**PF3D7_0719500 – LEM3/CDC50 family protein, putative in Plasmodium falciparum**

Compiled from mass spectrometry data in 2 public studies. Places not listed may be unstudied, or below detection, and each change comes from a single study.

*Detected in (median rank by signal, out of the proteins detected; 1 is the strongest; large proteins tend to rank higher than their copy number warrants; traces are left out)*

• stage V gametocytes; #1500 of 2300 (1 study)
• cultured cells; #2900 of 4100 (1 study)
• gametocytes; #3100 of 4700 (1 study)

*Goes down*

• Plasmodium falciparum gametocytes in cultured human red blood cells; GD1 knockout vs wild type, day 5: 1.6× (n=5)